Amidase, putative (AFUA_5G10490) in Aspergillus fumigatus

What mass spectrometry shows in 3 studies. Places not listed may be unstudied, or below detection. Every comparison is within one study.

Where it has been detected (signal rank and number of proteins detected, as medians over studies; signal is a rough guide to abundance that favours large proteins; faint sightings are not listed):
- mycelium — rank 820 of 1400 (2 studies, 670 to 970)

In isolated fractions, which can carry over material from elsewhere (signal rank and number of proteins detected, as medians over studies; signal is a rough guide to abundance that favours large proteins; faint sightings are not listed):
- conidia, cell surface — rank 33 of 230 (1 study)

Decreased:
- tebuconazole (0.5 µg/mL, 24 h) vs untreated, in mycelium of Aspergillus fumigatus ATCC 40014 grown in YPD broth: 1.8-fold (n=3)